## eppk1 epiplakin in Salmo salar

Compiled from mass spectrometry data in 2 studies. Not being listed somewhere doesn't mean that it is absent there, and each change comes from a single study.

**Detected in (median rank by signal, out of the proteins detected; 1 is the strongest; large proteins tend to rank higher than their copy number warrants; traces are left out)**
  pituitary gland — no. 1300 of 9400 (1 study)
  skin mucus — no. 440 of 860 (1 study)
  medulla oblongata — no. 4100 of 9100 (1 study)
  optic tectum — no. 4900 of 9400 (1 study)
  telencephalon — no. 5000 of 9700 (1 study)
  cerebellum — no. 5700 of 9300 (1 study)